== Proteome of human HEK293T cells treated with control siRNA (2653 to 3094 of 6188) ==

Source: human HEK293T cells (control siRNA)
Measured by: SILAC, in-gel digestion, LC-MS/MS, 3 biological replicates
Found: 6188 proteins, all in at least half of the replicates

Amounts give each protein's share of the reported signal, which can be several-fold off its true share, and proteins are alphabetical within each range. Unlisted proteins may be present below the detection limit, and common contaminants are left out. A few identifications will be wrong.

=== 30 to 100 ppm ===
Acetoacetyl-CoA synthetase (AACS); ATP-binding cassette sub-family F member 3 (ABCF3); Actin-related protein 10 (ACTR10); Acylphosphatase-1 (ACYP1); Adipose-secreted signaling protein (ADISSP); Protein argonaute-2 (AGO2); Cytosolic carboxypeptidase 1 (AGTPBP1); Delta-1-pyrroline-5-carboxylate dehydrogenase, mitochondrial (ALDH4A1); Dolichyl-phosphate beta-glucosyltransferase (ALG5); AP-3 complex subunit sigma-1 (AP3S1); ADP-ribosylation factor 6 (ARF6); AT-rich interactive domain-containing protein 1B (ARID1B); ADP-ribosylation factor-like protein 1 (ARL1); ADP-ribosylation factor-like protein 8B (ARL8B); Armadillo repeat-containing protein 8 (ARMC8); Armadillo repeat-containing X-linked protein 3 (ARMCX3); Isoaspartyl peptidase/L-asparaginase (ASRGL1); Atlastin-2 (ATL2); ATP synthase subunit epsilon-like protein, mitochondrial (ATP5F1EP2/ATP5F1E); ATP synthase peripheral stalk subunit F6, mitochondrial (ATP5PF); V-type proton ATPase subunit S1 (ATP6AP1); V-type proton ATPase subunit D (ATP6V1D); Transcriptional regulator ATRX (ATRX); 2-oxoisovalerate dehydrogenase subunit alpha, mitochondrial (BCKDHA); Protein bicaudal D homolog 2 (BICD2); RecQ-like DNA helicase BLM (BLM).
Calmodulin-regulated spectrin-associated protein 3 (CAMSAP3); Coiled-coil and C2 domain-containing protein 1B (CC2D1B); CD276 antigen (CD276); Cell division cycle protein 27 homolog (CDC27); Cilia- and flagella-associated protein 20 (CFAP20); Chromatin assembly factor 1 subunit B (CHAF1B); Charged multivesicular body protein 6 (CHMP6); Chromosome transmission fidelity protein 18 homolog (CHTF18); Cytosolic iron-sulfur assembly component 2B (CIAO2B); CDGSH iron-sulfur domain-containing protein 1 (CISD1); CCR4-NOT transcription complex subunit 11 (CNOT11); Cytochrome c oxidase assembly factor 3 homolog, mitochondrial (COA3); Cytochrome c oxidase assembly factor 7 (COA7); Conserved oligomeric Golgi complex subunit 2 (COG2); Conserved oligomeric Golgi complex subunit 3 (COG3); Cytochrome c oxidase subunit 5B, mitochondrial (COX5B); Serine/threonine-protein phosphatase CPPED1 (CPPED1); Crooked neck-like protein 1 (CRNKL1); Cartilage-associated protein (CRTAP); Pre-mRNA-splicing factor CWC22 homolog (CWC22); Cytochrome c1, heme protein, mitochondrial (CYC1); Discoidin domain-containing receptor 2 (DDR2); Probable ATP-dependent RNA helicase DDX27 (DDX27); ATP-dependent RNA helicase DDX51 (DDX51); DENN domain-containing protein 4C (DENND4C); Deoxyribose-phosphate aldolase (DERA).
Dehydrogenase/reductase SDR family member 7 (DHRS7); Death-inducer obliterator 1 (DIDO1); Dimethyladenosine transferase (DIMT1); DnaJ homolog subfamily A member 3, mitochondrial (DNAJA3); Diphthine methyl ester synthase (DPH5); Destrin (DSTN); Segment polarity protein dishevelled homolog DVL-2 (DVL2); Nondiscriminating glutamyl-tRNA synthetase EARS2, mitochondrial (EARS2); Ethylmalonyl-CoA decarboxylase (ECHDC1); eIF-2-alpha kinase GCN2 (EIF2AK4); Eukaryotic translation initiation factor 4E type 2 (EIF4E2); Endoplasmic reticulum membrane protein complex subunit 7 (EMC7); E1A-binding protein p400 (EP400); Epiplakin (EPPK1); Endoplasmic reticulum-Golgi intermediate compartment protein 3 (ERGIC3); Electron transfer flavoprotein-ubiquinone oxidoreductase, mitochondrial (ETFDH); Exosome complex component CSL4 (EXOSC1); Protein FAM3C (FAM3C); Pre-mRNA 3'-end-processing factor FIP1 (FIP1L1); Mitochondrial fission 1 protein (FIS1); Glutamate--cysteine ligase regulatory subunit (GCLM); Ribosome-releasing factor 2, mitochondrial (GFM2); Glucose-induced degradation protein 8 homolog (GID8); Guanine nucleotide-binding protein G(s) subunit alpha isoforms short (GNAS); Glucosamine 6-phosphate N-acetyltransferase (GNPNAT1); Golgi integral membrane protein 4 (GOLIM4).
Golgi-associated PDZ and coiled-coil motif-containing protein (GOPC); Melatonin-related receptor (GPR50); General transcription factor IIE subunit 1 (GTF2E1); GTP-binding protein 10 (GTPBP10); HAUS augmin-like complex subunit 8 (HAUS8); HEAT repeat-containing protein 5B (HEATR5B); Probable E3 ubiquitin-protein ligase HECTD4 (HECTD4); Probable helicase with zinc finger domain (HELZ); Probable E3 ubiquitin-protein ligase HERC4 (HERC4); Protein Hook homolog 1 (HOOK1); Estradiol 17-beta-dehydrogenase 11 (HSD17B11); Protein HTATIP2 (HTATIP2); Iron-sulfur cluster assembly factor IBA57, mitochondrial (IBA57); Interferon-induced protein with tetratricopeptide repeats 5 (IFIT5); 2-hydroxyacyl-CoA lyase 2 (ILVBL); Interleukin-1 receptor-associated kinase 4 (IRAK4); Interferon regulatory factor 2-binding protein 1 (IRF2BP1); Interferon regulatory factor 2-binding protein 2 (IRF2BP2); Integrin alpha-2 (ITGA2); Inositol 1,4,5-trisphosphate-gated calcium channel ITPR3 (ITPR3); Intersectin-2 (ITSN2); Protein jagunal homolog 1 (JAGN1); Kinesin-like protein KIF2C (KIF2C); Ragulator complex protein LAMTOR5 (LAMTOR5); RNA polymerase-associated protein LEO1 (LEO1); m-AAA protease-interacting protein 1, mitochondrial (MAIP1).
Myc-associated zinc finger protein (MAZ); Malonyl-CoA-acyl carrier protein transacylase, mitochondrial (MCAT); Methionine aminopeptidase 1 (METAP1); N(6)-adenosine-methyltransferase catalytic subunit METTL3 (METTL3); Large ribosomal subunit protein uL13m (MRPL13); Large ribosomal subunit protein uL16m (MRPL16); Large ribosomal subunit protein mL53 (MRPL53); Small ribosomal subunit protein bS16m (MRPS16); Small ribosomal subunit protein bS21m (MRPS21); Large ribosomal subunit protein mL65 (MRPS30); Small ribosomal subunit protein bS6m (MRPS6); Ribosome-recycling factor, mitochondrial (MRRF); Metaxin-1 (MTX1); Nuclear cap-binding protein subunit 3 (NCBP3); Kinetochore protein NDC80 homolog (NDC80); NADH dehydrogenase [ubiquinone] iron-sulfur protein 8, mitochondrial (NDUFS8); Ubiquitin-like protein NEDD8 (NEDD8); Nuclear factor NF-kappa-B p100 subunit (NFKB2); Omega-amidase NIT2 (NIT2); Nucleoside diphosphate kinase 3 (NME3); Nucleolar complex protein 4 homolog (NOC4L); Deubiquitinase OTUD6B (OTUD6B); Ubiquitin thioesterase otulin (OTULIN); Serine/threonine-protein kinase PAK 4 (PAK4); [Pyruvate dehydrogenase [acetyl-transferring]]-phosphatase 1, mitochondrial (PDP1); Pyruvate dehydrogenase phosphatase regulatory subunit, mitochondrial (PDPR).
Prefoldin subunit 4 (PFDN4); Phosphorylase b kinase regulatory subunit beta (PHKB); GPI-anchor transamidase (PIGK); Procollagen-lysine,2-oxoglutarate 5-dioxygenase 2 (PLOD2); Protein O-glucosyltransferase 3 (POGLUT3); Inositol hexakisphosphate and diphosphoinositol-pentakisphosphate kinase 2 (PPIP5K2); Protein phosphatase 1B (PPM1B); Serine/threonine-protein phosphatase 6 regulatory subunit 1 (PPP6R1); Protein regulator of cytokinesis 1 (PRC1); Exopolyphosphatase PRUNE1 (PRUNE1); Proteasome inhibitor PI31 subunit (PSMF1); Pentatricopeptide repeat-containing protein 1, mitochondrial (PTCD1); Focal adhesion kinase 1 (PTK2); Peptidyl-tRNA hydrolase 2, mitochondrial (PTRH2); Ras-related protein Rab-18 (RAB18); Ras-related protein Rab-4A (RAB4A); Ral GTPase-activating protein subunit beta (RALGAPB); RNA-binding protein 15 (RBM15); E3 ubiquitin-protein ligase RNF114 (RNF114); Ribosomal protein uL24-like (RPL26L1); Large ribosomal subunit protein eL37 (RPL37); Ribonuclease P protein subunit p14 (RPP14); Ras-related GTP-binding protein A (RRAGA/RRAGB); RUN and FYVE domain-containing protein 1 (RUFY1); SAP30-binding protein (SAP30BP); Myotubularin-related protein 5 (SBF1).
Translocation protein SEC62 (SEC62); Splicing factor, suppressor of white-apricot homolog (SFSWAP); SLC35A4 upstream open reading frame protein (SLC35A4); Sorting nexin-18 (SNX18); Sorting nexin-4 (SNX4); Sperm-associated antigen 7 (SPAG7); Serine racemase (SRR); Stromal interaction molecule 1 (STIM1); TBC1 domain family member 23 (TBC1D23); Telomeric repeat-binding factor 2 (TERF2); Thrombospondin-1 (THBS1); tRNA (guanine(6)-N(2))-methyltransferase THUMP3 (THUMPD3); Thymidine kinase, cytosolic (TK1); Calcium load-activated calcium channel (TMCO1); Transmembrane emp24 domain-containing protein 7 (TMED7/TICAM2); TATA element modulatory factor (TMF1); Protein disulfide-isomerase TMX3 (TMX3); TRAF2 and NCK-interacting protein kinase (TNIK); Mitochondrial import receptor subunit TOM22 homolog (TOMM22); DNA topoisomerase 1 (TOP1); Transcription intermediary factor 1-alpha (TRIM24); CCA tRNA nucleotidyltransferase 1, mitochondrial (TRNT1); Translocator protein (TSPO); Cytochrome b-c1 complex subunit 8 (UQCRQ); Ubiquitin carboxyl-terminal hydrolase 28 (USP28); Vesicle-associated membrane protein 8 (VAMP8).
Vacuolar protein sorting-associated protein 33A (VPS33A); Vacuolar protein sorting-associated protein 33B (VPS33B); Vacuolar protein sorting-associated protein 53 homolog (VPS53); Serine/threonine-protein kinase VRK1 (VRK1); WD repeat-containing protein 70 (WDR70); Protein YIF1A (YIF1A); Ubiquitin thioesterase OTU1 (YOD1); Zinc finger C3HC-type protein 1 (ZC3HC1); Zinc finger C3H1 domain-containing protein (ZFC3H1); Zinc finger protein 768 (ZNF768).

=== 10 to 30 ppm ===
Alpha- and gamma-adaptin-binding protein p34 (AAGAB); AP2-associated protein kinase 1 (AAK1); Mth938 domain-containing protein (AAMDC); Acetyl-coenzyme A synthetase 2-like, mitochondrial (ACSS1); AFG1-like ATPase (AFG1L); Adenylate kinase isoenzyme 6 (AK6); Anaphase-promoting complex subunit 5 (ANAPC5); Ankyrin repeat and LEM domain-containing protein 2 (ANKLE2); AP-2 complex subunit sigma (AP2S1); AT-rich interactive domain-containing protein 3B (ARID3B); ADP-ribosylation factor-like protein 2 (ARL2); Armadillo repeat-containing protein 1 (ARMC1); Armadillo-like helical domain-containing protein 3 (ARMH3); Actin-related protein 2/3 complex subunit 5-like protein (ARPC5L); Ubiquitin-like protein ATG12 (ATG12).
Renin receptor (ATP6AP2); V-type proton ATPase 16 kDa proteolipid subunit c (ATP6V0C); Copper-transporting ATPase 1 (ATP7A); ATP synthase mitochondrial F1 complex assembly factor 1 (ATPAF1); Lipid droplet-regulating VLDL assembly factor AUP1 (AUP1); BAR/IMD domain-containing adapter protein 2 (BAIAP2); BAR/IMD domain-containing adapter protein 2-like 1 (BAIAP2L1); Breakpoint cluster region protein (BCR); Ribosome biogenesis protein BMS1 homolog (BMS1); Vesicle transport protein SEC20 (BNIP1); Uncharacterized protein C11orf98 (C11orf98); C2 domain-containing protein 5 (C2CD5); Mitochondrial protein C2orf69 (C2orf69); Splicing factor C9orf78 (C9orf78); Adenylyl cyclase-associated protein 2 (CAP2).
Coiled-coil domain-containing protein 117 (CCDC117); Coiled-coil domain-containing protein 137 (CCDC137); Translation initiation factor eIF2 assembly protein (CDC123); Cyclin-dependent kinase 16 (CDK16); Cofilin-2 (CFL2); Charged multivesicular body protein 3 (CHMP3); Calcineurin B homologous protein 1 (CHP1); Cytoskeleton-associated protein 2 (CKAP2); Lipid scramblase CLPTM1L (CLPTM1L); COX assembly mitochondrial protein homolog (CMC1); Protein CMSS1 (CMSS1); Conserved oligomeric Golgi complex subunit 6 (COG6); COP9 signalosome complex subunit 8 (COPS8); Coronin-1B (CORO1B); Cytochrome c oxidase subunit 6C (COX6C).
Cyclic AMP-responsive element-binding protein 1 (CREB1); Casein kinase I isoform alpha (CSNK1A1); Chondroitin sulfate proteoglycan 4 (CSPG4); Cathepsin B (CTSB); Copper homeostasis protein cutC homolog (CUTC); Homeobox protein cut-like 1 (CUX1); Lanosterol 14-alpha demethylase (CYP51A1); DCN1-like protein 1 (DCUN1D1); ATP-dependent RNA helicase DDX54 (DDX54); Disco-interacting protein 2 homolog B (DIP2B); DnaJ homolog subfamily B member 12 (DNAJB12); DnaJ homolog subfamily C member 5 (DNAJC5); UDP-N-acetylglucosamine--dolichyl-phosphate N-acetylglucosaminephosphotransferase (DPAGT1); Dystonin (DST); Selenocysteine-specific elongation factor (EEFSEC).
Eukaryotic translation initiation factor 1b (EIF1B); Engulfment and cell motility protein 2 (ELMO2); ER membrane protein complex subunit 3 (EMC3); Histone acetyltransferase p300 (EP300); Endoplasmic reticulum-Golgi intermediate compartment protein 1 (ERGIC1); ESF1 homolog (ESF1); Exosome complex component RRP46 (EXOSC5); Exosome complex component RRP45 (EXOSC9); FAS-associated death domain protein (FADD); Protein FAM162A (FAM162A); Fatty acyl-CoA reductase 1 (FAR1); Acidic fibroblast growth factor intracellular-binding protein (FIBP); Protein farnesyltransferase/geranylgeranyltransferase type-1 subunit alpha (FNTA); Forkhead box protein K2 (FOXK2); Fibronectin type III and SPRY domain-containing protein 1 (FSD1).
Ferritin light chain (FTL); FUN14 domain-containing protein 2 (FUNDC2); Gamma-aminobutyric acid receptor-associated protein-like 2 (GABARAPL2); Galactose mutarotase (GALM); Grancalcin (GCA); Glycine dehydrogenase (decarboxylating), mitochondrial (GLDC); Glutaredoxin-related protein 5, mitochondrial (GLRX5); Guanine nucleotide-binding protein G(I)/G(S)/G(T) subunit beta-2 (GNB2); Dihydroxyacetone phosphate acyltransferase (GNPAT); Golgin subfamily A member 6-like protein 9 (GOLGA6L9); Golgi membrane protein 1 (GOLM1); Golgi SNAP receptor complex member 1 (GOSR1); Golgi SNAP receptor complex member 2 (GOSR2); G patch domain-containing protein 8 (GPATCH8); GPN-loop GTPase 1 (GPN1).
Histone H2B type 1-L (H2BC13/H2BC14/H2BC15/…); HAUS augmin-like complex subunit 5 (HAUS5); Holocytochrome c-type synthase (HCCS); Protein deacetylase HDAC6 (HDAC6); Hypoxia-inducible factor 1-alpha inhibitor (HIF1AN); Huntingtin-interacting protein 1 (HIP1); Huntingtin-interacting protein 1-related protein (HIP1R); Heparan sulfate 2-O-sulfotransferase 1 (HS2ST1); Heat shock 70 kDa protein 13 (HSPA13); Serine protease HTRA2, mitochondrial (HTRA2); Integrator complex subunit 13 (INTS13); Interferon regulatory factor 3 (IRF3); Integrin alpha-5 (ITGA5); Inositol 1,4,5-trisphosphate-gated calcium channel ITPR2 (ITPR2); Kinesin-like protein KIFC1 (KIFC1).
L-2-hydroxyglutarate dehydrogenase, mitochondrial (L2HGDH); Inner nuclear membrane protein Man1 (LEMD3); VIP36-like protein (LMAN2L); Lipase maturation factor 2 (LMF2); Lamin-B2 (LMNB2); U6 snRNA-associated Sm-like protein LSm1 (LSM1); Putative RNA-binding protein Luc7-like 1 (LUC7L); Complex III assembly factor LYRM7 (LYRM7); E3 ubiquitin-protein ligase MARCHF5 (MARCHF5); Mediator of RNA polymerase II transcription subunit 20 (MED20); Mitofusin-2 (MFN2); Melanoma inhibitory activity protein 2 (MIA2); Motile sperm domain-containing protein 2 (MOSPD2); Mannose-P-dolichol utilization defect 1 protein (MPDU1); Large ribosomal subunit protein bL21m (MRPL21).
Large ribosomal subunit protein uL23m (MRPL23); Large ribosomal subunit protein bL28m (MRPL28); Large ribosomal subunit protein mL41 (MRPL41); Large ribosomal subunit protein mL48 (MRPL48); Small ribosomal subunit protein uS10m (MRPS10); Small ribosomal subunit protein uS14m (MRPS14); Myocardin-related transcription factor B (MRTFB); Phosphatidylinositol-3-phosphate phosphatase MTMR1 (MTMR1); Diphosphomevalonate decarboxylase (MVD); Unconventional myosin-Va (MYO5A); Unconventional myosin-Vc (MYO5C); N-alpha-acetyltransferase 30 (NAA30); Neurobeachin (NBEA); Protein NDRG2 (NDRG2); NADH dehydrogenase [ubiquinone] 1 alpha subcomplex subunit 10, mitochondrial (NDUFA10).
Acyl carrier protein, mitochondrial (NDUFAB1); Cysteine desulfurase (NFS1); NFU1 iron-sulfur cluster scaffold homolog, mitochondrial (NFU1); Protein Niban 2 (NIBAN2); NK-tumor recognition protein (NKTR); Nucleoside diphosphate kinase homolog 7 (NME7); Nucleolar protein 14 (NOP14); Nucleolar protein 16 (NOP16); GTPase NRas (NRAS/HRAS); Kinetochore-associated protein NSL1 homolog (NSL1); 7-methylguanosine phosphate-specific 5'-nucleotidase (NT5C3B); 5'-nucleotidase domain-containing protein 2 (NT5DC2); NudC domain-containing protein 3 (NUDCD3); Oxidized purine nucleoside triphosphate hydrolase (NUDT1); Origin recognition complex subunit 4 (ORC4).
Origin recognition complex subunit 5 (ORC5); Oxysterol-binding protein-related protein 1 (OSBPL1A); Oxysterol-binding protein-related protein 8 (OSBPL8); Osteoclast-stimulating factor 1 (OSTF1); OTU domain-containing protein 4 (OTUD4); Oxidation resistance protein 1 (OXR1); Proteasomal ATPase-associated factor 1 (PAAF1); Polyadenylate-binding protein-interacting protein 1 (PAIP1); Poly(ADP-ribose) glycohydrolase (PARG); Poly(A)-specific ribonuclease PARN (PARN); PRKC apoptosis WT1 regulator protein (PAWR); Protein polybromo-1 (PBRM1); Phosducin-like protein 3 (PDCL3); [Pyruvate dehydrogenase (acetyl-transferring)] kinase isozyme 3, mitochondrial (PDK3); PDZ and LIM domain protein 3 (PDLIM3).
3-phosphoinositide-dependent protein kinase 1 (PDPK1/PDPK2P); 6-phosphofructo-2-kinase/fructose-2,6-bisphosphatase 2 (PFKFB2); Glucose 1,6-bisphosphate synthase (PGM2L1); Phosphorylated adapter RNA export protein (PHAX); Phosphorylase b kinase regulatory subunit alpha, skeletal muscle isoform (PHKA1); RNA-binding protein PNO1 (PNO1); DNA-directed RNA polymerases I and III subunit RPAC2 (POLR1D); DNA-directed RNA polymerase I subunit RPA34 (POLR1G); DNA-directed RNA polymerase II subunit RPB3 (POLR2C); DNA-directed RNA polymerase III subunit RPC5 (POLR3E); POU domain, class 2, transcription factor 1 (POU2F1); Protein kinase C alpha type (PRKCA); PSME3-interacting protein (PSME3IP1); Periodic tryptophan protein 1 homolog (PWP1); Glutamine and serine-rich protein 1 (QSER1).
Queuine tRNA-ribosyltransferase catalytic subunit 1 (QTRT1); Geranylgeranyl transferase type-2 subunit alpha (RABGGTA); Geranylgeranyl transferase type-2 subunit beta (RABGGTB); Rab-like protein 3 (RABL3); Ankycorbin (RAI14); Retinol-binding protein 1 (RBP1); RanBP2-like and GRIP domain-containing protein 3 (RGPD3); RNA ligase 1 (RLIG1); Ribonuclease H2 subunit C (RNASEH2C); E3 ubiquitin-protein ligase RNF113A (RNF113A); E3 ubiquitin-protein ligase RNF123 (RNF123); mRNA cap guanine-N(7) methyltransferase (RNMT); Ribosome production factor 2 homolog (RPF2); Pseudouridylate synthase RPUSD2 (RPUSD2); Protein S100-A10 (S100A10).
Protein strawberry notch homolog 1 (SBNO1); Protein SCO1 homolog, mitochondrial (SCO1); Serine dehydratase-like (SDSL); Protein transport protein Sec61 subunit gamma (SEC61G); Protein sel-1 homolog 1 (SEL1L); Methanethiol oxidase (SELENBP1); Selenoprotein H (SELENOH); Sestrin-2 (SESN2); Histone-lysine N-methyltransferase SETDB1 (SETDB1); Endophilin-B2 (SH3GLB2); NAD-dependent protein deacetylase sirtuin-1 (SIRT1); Long-chain fatty acid transport protein 4 (SLC27A4); SWI/SNF-related matrix-associated actin-dependent regulator of chromatin subfamily D member 1 (SMARCD1); SWI/SNF-related matrix-associated actin-dependent regulator of chromatin subfamily D member 2 (SMARCD2); Structural maintenance of chromosomes protein 1B (SMC1B).
Structural maintenance of chromosomes protein 5 (SMC5); Nonsense-mediated mRNA decay factor SMG9 (SMG9); Survival motor neuron protein (SMN1); U1 small nuclear ribonucleoprotein C (SNRPC); Beta-2-syntrophin (SNTB2); Son of sevenless homolog 1 (SOS1); SLIT-ROBO Rho GTPase-activating protein 2 (SRGAP2); RNA polymerase II subunit A C-terminal domain phosphatase SSU72 (SSU72); Spermatid perinuclear RNA-binding protein (STRBP); Synaptojanin-2-binding protein (SYNJ2BP); tRNA (guanosine(18)-2'-O)-methyltransferase TARBP1 (TARBP1); THO complex subunit 7 (THOC7); Cytotoxic granule associated RNA binding protein TIA1 (TIA1); Mitochondrial import inner membrane translocase subunit Tim8 B (TIMM8B); Mitochondrial import inner membrane translocase subunit Tim9 (TIMM9).
Trimeric intracellular cation channel type B (TMEM38B); Thioredoxin-related transmembrane protein 2 (TMX2); Trinucleotide repeat-containing gene 6B protein (TNRC6B); TOM1-like protein 1 (TOM1L1); DNA topoisomerase 2-binding protein 1 (TOPBP1); TOX high mobility group box family member 4 (TOX4); Tropomyosin alpha-1 chain (TPM1); Tropomyosin beta chain (TPM2); EKC/KEOPS complex subunit TPRKB (TPRKB); Trafficking protein particle complex subunit 6B (TRAPPC6B); Activating signal cointegrator 1 (TRIP4); Hamartin (TSC1); Pre-rRNA-processing protein TSR2 homolog (TSR2); U5 small nuclear ribonucleoprotein TSSC4 (TSSC4); TELO2-interacting protein 1 homolog (TTI1).
Tubulin alpha-1A chain (TUBA1A); Thioredoxin domain-containing protein 9 (TXNDC9); Uveal autoantigen with coiled-coil domains and ankyrin repeats (UACA); Unconventional prefoldin RPB5 interactor 1 (URI1); Ubiquitin carboxyl-terminal hydrolase 8 (USP8); Syndetin (VPS50); Tryptophan--tRNA ligase, mitochondrial (WARS2); Actin-binding protein WASF1 (WASF1); WD repeat-containing protein 48 (WDR48); Threonylcarbamoyl-AMP synthase (YRDC).